Proteome change from the 8-cell mouse embryo to the morula

Zona-free mouse embryos at the 8-cell stage and at the morula stage were compared by whole-embryo label-free proteomics. Between these stages the embryo compacts and keeps dividing, now relying on proteins made from its own genome rather than on maternal stores.

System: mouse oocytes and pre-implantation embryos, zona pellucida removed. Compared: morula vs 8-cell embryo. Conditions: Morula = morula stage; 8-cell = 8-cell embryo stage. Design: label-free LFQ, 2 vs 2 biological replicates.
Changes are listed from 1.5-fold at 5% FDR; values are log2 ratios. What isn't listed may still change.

Of 1031 proteins compared, 174 were higher and 31 lower in “Morula” than in “8-cell”.

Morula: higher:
Gene name	Accession	Description	Log2 ratio	Consistent replicates
Ddx21	Q9JIK5	Nucleolar RNA helicase 2	+4.2	2/2
Rps9	Q6ZWN5	Small ribosomal subunit protein uS4	+3.8	2/2
Rpl13	P47963	Large ribosomal subunit protein eL13	+3.6	2/2
Cad	B2RQC6	Multifunctional protein CAD	+3.6	2/2
Fbxo15	Q9QZN0	F-box only protein 15	+3.6	2/2
Top2a	Q01320	DNA topoisomerase 2-alpha	+3.5	2/2
Fasn	P19096	Fatty acid synthase	+3.4	2/2
Set	Q9EQU5	Protein SET	+3.3	2/2
Dars1	Q922B2	Aspartate--tRNA ligase, cytoplasmic	+3.3	2/2
Smarca5	Q91ZW3	SWI/SNF-related matrix-associated actin-dependent regulator of chromatin subfamily A member 5	+3.2	2/2
Lrpprc	Q6PB66	Leucine-rich PPR motif-containing protein, mitochondrial	+3.1	2/2
Sf3b1	Q99NB9	Splicing factor 3B subunit 1	+3.1	2/2
Syncrip	Q7TMK9	Heterogeneous nuclear ribonucleoprotein Q	+3.1	2/2
Eif3d	O70194	Eukaryotic translation initiation factor 3 subunit D	+3.0	2/2
Sfpq	Q8VIJ6	Splicing factor, proline- and glutamine-rich	+2.9	2/2
Rpl6	P47911	Large ribosomal subunit protein eL6	+2.9	2/2
Rtn4	Q99P72	Reticulon-4	+2.8	2/2
Rps14	P62264	Small ribosomal subunit protein uS11	+2.7	2/2
Gpd1l	Q3ULJ0	Glycerol-3-phosphate dehydrogenase 1-like protein	+2.7	2/2
Alpg	P24823	Alkaline phosphatase, germ cell type	+2.7	2/2
Hprt1	P00493	Hypoxanthine-guanine phosphoribosyltransferase	+2.6	2/2
Rpl18a	P62717	Large ribosomal subunit protein eL20	+2.5	2/2
Snrnp200	Q6P4T2	U5 small nuclear ribonucleoprotein 200 kDa helicase	+2.5	2/2
Rpl23a	P62751	Large ribosomal subunit protein uL23	+2.4	2/2
Rpl14	Q9CR57	Large ribosomal subunit protein eL14	+2.4	2/2
Rps23	P62267	Small ribosomal subunit protein uS12	+2.4	2/2
Ptbp1	P17225	Polypyrimidine tract-binding protein 1	+2.3	2/2
Ddx5	Q61656	Probable ATP-dependent RNA helicase DDX5	+2.3	2/2
Rpl34	Q9D1R9	Large ribosomal subunit protein eL34	+2.3	2/2
Rps8	P62242	Small ribosomal subunit protein eS8	+2.3	2/2
Rpl26	P61255	Large ribosomal subunit protein uL24	+2.3	2/2
Serbp1	Q9CY58	SERPINE1 mRNA-binding protein 1	+2.2	2/2
Sptan1	P16546	Spectrin alpha chain, non-erythrocytic 1	+2.2	2/2
Gldc	Q91W43	Glycine dehydrogenase (decarboxylating), mitochondrial	+2.2	2/2
Tpr	F6ZDS4	Nucleoprotein TPR	+2.2	2/2
Rps10	P63325	Small ribosomal subunit protein eS10	+2.1	2/2
Rps17	P63276	Small ribosomal subunit protein eS17	+2.1	2/2
Rpl11	Q9CXW4	Large ribosomal subunit protein uL5	+2.1	2/2
Rps5	P97461	Small ribosomal subunit protein uS7	+2.1	2/2
Npm1	Q61937	Nucleophosmin	+2.0	2/2
Ctnna1	P26231	Catenin alpha-1	+2.0	2/2
Hsp90ab1	P11499	Heat shock protein HSP 90-beta	+2.0	2/2
Rps11	P62281	Small ribosomal subunit protein uS17	+2.0	2/2
Rpl5	P47962	Large ribosomal subunit protein uL18	+2.0	2/2
Phgdh	Q61753	D-3-phosphoglycerate dehydrogenase	+2.0	2/2
Rps12	P63323	Small ribosomal subunit protein eS12	+2.0	2/2
Rack1	P68040	Small ribosomal subunit protein RACK1	+2.0	2/2
Nub1	P54729	NEDD8 ultimate buster 1	+2.0	2/2
Rps25	P62852	Small ribosomal subunit protein eS25	+2.0	2/2
Nolc1	E9Q5C9	Nucleolar and coiled-body phosphoprotein 1	+2.0	2/2
Rpl9	P51410	Large ribosomal subunit protein uL6	+2.0	2/2
Mat2a	Q3THS6	S-adenosylmethionine synthase isoform type-2	+1.9	2/2
Rpl10a	P53026	Large ribosomal subunit protein uL1	+1.9	2/2
Rpl12	P35979	Large ribosomal subunit protein uL11	+1.9	2/2
Hnrnpu	Q8VEK3	Heterogeneous nuclear ribonucleoprotein U	+1.9	2/2
Eftud2	O08810	116 kDa U5 small nuclear ribonucleoprotein component	+1.9	2/2
Rps4x	P62702	Small ribosomal subunit protein eS4	+1.9	2/2
Farsb	Q9WUA2	Phenylalanine--tRNA ligase beta subunit	+1.9	2/2
Rps18	P62270	Small ribosomal subunit protein uS13	+1.9	2/2
Rps3	P62908	Small ribosomal subunit protein uS3	+1.9	2/2
Rpl27	P61358	Large ribosomal subunit protein eL27	+1.8	2/2
Vars1	Q9Z1Q9	Valine--tRNA ligase	+1.8	2/2
Rps16	P14131	Small ribosomal subunit protein uS9	+1.8	2/2
Rps3a	P97351	Small ribosomal subunit protein eS1	+1.8	2/2
Pa2g4	P50580	Proliferation-associated protein 2G4	+1.8	2/2
Rpl31	P62900	Large ribosomal subunit protein eL31	+1.8	2/2
Rpsa	P14206	Small ribosomal subunit protein uS2	+1.8	2/2
Eif3e	P60229	Eukaryotic translation initiation factor 3 subunit E	+1.7	2/2
H4c1	P62806	Histone H4	+1.7	2/2
Npl	Q9DCJ9	N-acetylneuraminate lyase	+1.7	2/2
Prpf8	Q99PV0	Pre-mRNA-processing-splicing factor 8	+1.7	2/2
Rps15a	P62245	Small ribosomal subunit protein uS8	+1.7	2/2
Rplp0	P14869	Large ribosomal subunit protein uL10	+1.7	2/2
Eif3c	Q8R1B4	Eukaryotic translation initiation factor 3 subunit C	+1.6	2/2
Ncl	P09405	Nucleolin	+1.6	2/2
Msh2	P43247	DNA mismatch repair protein Msh2	+1.6	2/2
Trim43b	P86448	Tripartite motif-containing protein 43B	+1.6	2/2
Metap2	O08663	Methionine aminopeptidase 2	+1.6	2/2
Nme1	P15532	Nucleoside diphosphate kinase A	+1.6	2/2
Rrm2	P11157	Ribonucleoside-diphosphate reductase subunit M2	+1.6	2/2
Eif3g	Q9Z1D1	Eukaryotic translation initiation factor 3 subunit G	+1.6	2/2
Rps19	Q9CZX8	Small ribosomal subunit protein eS19	+1.6	2/2
Hnrnpc	Q9Z204	Heterogeneous nuclear ribonucleoproteins C1/C2	+1.6	2/2
Rpl30	P62889	Large ribosomal subunit protein eL30	+1.5	2/2
Hist1h2bp/H2bc12/H2bc3/…	Q8CGP2	Histone H2B type 1-P	+1.5	2/2
Eif3a	P23116	Eukaryotic translation initiation factor 3 subunit A	+1.5	2/2
Rplp2	P99027	Large ribosomal subunit protein P2	+1.5	2/2
Hnrnpk	P61979	Heterogeneous nuclear ribonucleoprotein K	+1.5	2/2
Rps20	P60867	Small ribosomal subunit protein uS10	+1.5	2/2
Nme2	Q01768	Nucleoside diphosphate kinase B	+1.5	2/2
Isyna1	Q9JHU9	Inositol-3-phosphate synthase 1	+1.4	2/2
Gcn1	E9PVA8	Stalled ribosome sensor GCN1	+1.4	2/2
Fbp2	P70695	Fructose-1,6-bisphosphatase isozyme 2	+1.4	2/2
Rps28	P62858	Small ribosomal subunit protein eS28	+1.4	2/2
Eif3m	Q99JX4	Eukaryotic translation initiation factor 3 subunit M	+1.4	2/2
Eif3b	Q8JZQ9	Eukaryotic translation initiation factor 3 subunit B	+1.4	2/2
Eif4g1	Q6NZJ6	Eukaryotic translation initiation factor 4 gamma 1	+1.4	2/2
Rpl35a	O55142	Large ribosomal subunit protein eL33	+1.4	2/2
Hdlbp	Q8VDJ3	Vigilin	+1.4	2/2
Rps13	P62301	Small ribosomal subunit protein uS15	+1.4	2/2
Hnrnpab	Q99020	Heterogeneous nuclear ribonucleoprotein A/B	+1.3	2/2
Rps26	P62855	Small ribosomal subunit protein eS26	+1.3	2/2
Kars1	Q99MN1	Lysine--tRNA ligase	+1.3	2/2
Srsf3	P84104	Serine/arginine-rich splicing factor 3	+1.3	2/2
Ipo7	Q9EPL8	Importin-7	+1.3	2/2
Trim28	Q62318	Transcription intermediary factor 1-beta	+1.3	2/2
Larp4	Q8BWW4	La-related protein 4	+1.3	2/2
Elac2	Q80Y81	Zinc phosphodiesterase ELAC protein 2	+1.3	2/2
Hnrnpf	Q9Z2X1	Heterogeneous nuclear ribonucleoprotein F	+1.2	2/2
Hist1h2af/H2ac12/H2ac15/…	Q8CGP5	Histone H2A type 1-F	+1.2	2/2
Snu13	Q9D0T1	NHP2-like protein 1	+1.2	2/2
Prps1	Q9D7G0	Ribose-phosphate pyrophosphokinase 1	+1.2	2/2
Hnrnpa3	Q8BG05	Heterogeneous nuclear ribonucleoprotein A3	+1.2	2/2
Cab39	Q06138	Calcium-binding protein 39	+1.2	2/2
Tardbp	Q921F2	TAR DNA-binding protein 43	+1.1	2/2
Impdh2	P24547	Inosine-5'-monophosphate dehydrogenase 2	+1.1	2/2
Pdxk	Q8K183	Pyridoxal kinase	+1.1	2/2
Dnaja1	P63037	DnaJ homolog subfamily A member 1	+1.1	2/2
Eif3l	Q8QZY1	Eukaryotic translation initiation factor 3 subunit L	+1.1	2/2
Hnrnpd	Q60668	Heterogeneous nuclear ribonucleoprotein D0	+1.1	2/2
Hnrnpa2b1	O88569	Heterogeneous nuclear ribonucleoproteins A2/B1	+1.1	2/2
Hnrnpa1	P49312	Heterogeneous nuclear ribonucleoprotein A1	+1.1	2/2
Eif3h	Q91WK2	Eukaryotic translation initiation factor 3 subunit H	+1.1	2/2
Adrm1	Q9JKV1	Proteasomal ubiquitin receptor ADRM1	+1.0	2/2
Mcm3	P25206	DNA replication licensing factor MCM3	+0.9	2/2
Pabpc1	P29341	Polyadenylate-binding protein 1	+0.8	2/2
Pgd	Q9DCD0	6-phosphogluconate dehydrogenase, decarboxylating	+0.8	2/2
Psmd3	P14685	26S proteasome non-ATPase regulatory subunit 3	+0.8	2/2
Ddx3x/D1Pas1	Q62167	ATP-dependent RNA helicase DDX3X	+0.7	2/2

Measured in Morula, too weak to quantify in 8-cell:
Gene	Protein id	Name	Replicates detected
Rpl22	P67984	Large ribosomal subunit protein eL22	2/2
Bhmt	O35490	Betaine--homocysteine S-methyltransferase 1	2/2
Rpl7a	P12970	Large ribosomal subunit protein eL8	2/2
Rfc4	Q99J62	Replication factor C subunit 4	2/2
Sord	Q64442	Sorbitol dehydrogenase	2/2
Rpl10/Rpl10l	Q6ZWV3	Large ribosomal subunit protein uL16	2/2
H2ac20/Hist2h2aa1	Q64523	Histone H2A type 2-C	2/2
Rpl28	P41105	Large ribosomal subunit protein eL28	2/2
Gabarapl2	P60521	Gamma-aminobutyric acid receptor-associated protein-like 2	2/2
Rpl8	P62918	Large ribosomal subunit protein uL2	2/2
Rpl18	P35980	Large ribosomal subunit protein eL18	2/2
Rpl36a	P83882	Large ribosomal subunit protein eL42	2/2
Lrpap1	P55302	Alpha-2-macroglobulin receptor-associated protein	2/2
Rpl15	Q9CZM2	Large ribosomal subunit protein eL15	2/2
Rpl23	P62830	Large ribosomal subunit protein uL14	2/2
Cndp2	Q9D1A2	Cytosolic non-specific dipeptidase	2/2
Myo1b	P46735	Unconventional myosin-Ib	2/2
Nop56	Q9D6Z1	Nucleolar protein 56	2/2
Hdgf	P51859	Hepatoma-derived growth factor	2/2
Fbl	P35550	rRNA 2'-O-methyltransferase fibrillarin	2/2
Snrpd3	P62320	Small nuclear ribonucleoprotein Sm D3	2/2
Grb2	Q60631	Growth factor receptor-bound protein 2	2/2
Sumo2	P61957	Small ubiquitin-related modifier 2	2/2
Caprin1	Q60865	Caprin-1	2/2
Parp1	P11103	Poly [ADP-ribose] polymerase 1	2/2
Rpl17	Q9CPR4	Large ribosomal subunit protein uL22	2/2
Ubxn1	Q922Y1	UBX domain-containing protein 1	2/2
Gpd2	Q64521	Glycerol-3-phosphate dehydrogenase, mitochondrial	2/2
Prep	Q9QUR6	Prolyl endopeptidase	2/2
Hnrnpm	Q9D0E1	Heterogeneous nuclear ribonucleoprotein M	2/2
Tmem41b	Q8K1A5	Transmembrane protein 41B	2/2
Snrpd1	P62315	Small nuclear ribonucleoprotein Sm D1	2/2
Zmpste24	Q80W54	CAAX prenyl protease 1 homolog	2/2
Psap	Q61207	Prosaposin	2/2
Rcc2	Q8BK67	Protein RCC2	2/2
Fus	P56959	RNA-binding protein FUS	2/2
Cbx3	P23198	Chromobox protein homolog 3	2/2
Gart	Q64737	Trifunctional purine biosynthetic protein adenosine-3	2/2
Bcat1	P24288	Branched-chain-amino-acid aminotransferase, cytosolic	2/2
Srsf7	Q8BL97	Serine/arginine-rich splicing factor 7	2/2
Zp1	Q62005	Zona pellucida sperm-binding protein 1	2/2
Sf3a1	Q8K4Z5	Splicing factor 3A subunit 1	2/2
Lsm12	Q9D0R8	Protein LSM12	2/2
Rpl32	P62911	Large ribosomal subunit protein eL32	2/2
Acadl	P51174	Long-chain specific acyl-CoA dehydrogenase, mitochondrial	2/2

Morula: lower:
Gene	Protein id	Name	Log2 ratio	Consistent replicates
Pdia4	P08003	Protein disulfide-isomerase A4	-3.3	2/2
Rab3d	P35276	Ras-related protein Rab-3D	-2.9	2/2
Rab3gap2	Q8BMG7	Rab3 GTPase-activating protein non-catalytic subunit	-2.6	2/2
Hyou1	Q9JKR6	Hypoxia up-regulated protein 1	-2.6	2/2
Gyg1	Q9R062	Glycogenin-1	-2.5	2/2
Rab3gap1	Q80UJ7	Rab3 GTPase-activating protein catalytic subunit	-2.5	2/2
Myo5b	P21271	Unconventional myosin-Vb	-1.8	2/2
Esyt1	Q3U7R1	Extended synaptotagmin-1	-1.7	2/2
Mindy3	Q9CV28	Ubiquitin carboxyl-terminal hydrolase MINDY-3	-1.6	2/2
Bub1b	Q9Z1S0	Mitotic checkpoint serine/threonine-protein kinase BUB1 beta	-1.6	2/2
Calr	P14211	Calreticulin	-1.5	2/2
Pdia3	P27773	Protein disulfide-isomerase A3	-1.4	2/2
Oas1d	Q8VI95	Inactive 2'-5'-oligoadenylate synthase 1D	-1.3	2/2
Fam3c	Q91VU0	Protein FAM3C	-1.2	2/2
Rhpn2	Q8BWR8	Rhophilin-2	-1.2	2/2
Atl1	Q8BH66	Atlastin-1	-1.2	2/2
Usp9x	P70398	Ubiquitin carboxyl-terminal hydrolase 9X	-1.2	2/2
Rab7a	P51150	Ras-related protein Rab-7a	-1.1	2/2
Fbxw15	L7N1X6	F-box/WD repeat-containing protein 15	-1.1	2/2
Hsp90b1	P08113	Endoplasmin	-1.1	2/2
Tmed9	Q99KF1	Transmembrane emp24 domain-containing protein 9	-1.0	2/2
Ube2d3	P61079	Ubiquitin-conjugating enzyme E2 D3	-0.9	2/2
Ube2g1	P62254	Ubiquitin-conjugating enzyme E2 G1	-0.9	2/2
Sec22b	O08547	Vesicle-trafficking protein SEC22b	-0.9	2/2
Hspa5	P20029	Endoplasmic reticulum chaperone BiP	-0.9	2/2
Txndc5	Q91W90	Thioredoxin domain-containing protein 5	-0.9	2/2
Kbtbd8	Q3UQV5	Kelch repeat and BTB domain-containing protein 8	-0.8	2/2
Mtmr14	Q8VEL2	Phosphatidylinositol-3,5-bisphosphate 3-phosphatase MTMR14	-0.8	2/2
P4hb	P09103	Protein disulfide-isomerase	-0.8	2/2
Rab21	P35282	Ras-related protein Rab-21	-0.8	2/2
Pfn1	P62962	Profilin-1	-0.7	2/2

Ribosomal proteins of both subunits, the nucleolar helicase Ddx21 and many splicing factors rise, pointing to a surge in ribosome biogenesis and RNA processing. Proteins that fall include endoplasmic reticulum chaperones (Pdia4, Hyou1, Calr, Hspa5, Hsp90b1) and the Rab3d/Rab3 GAP secretory machinery, which are abundant maternal oocyte components.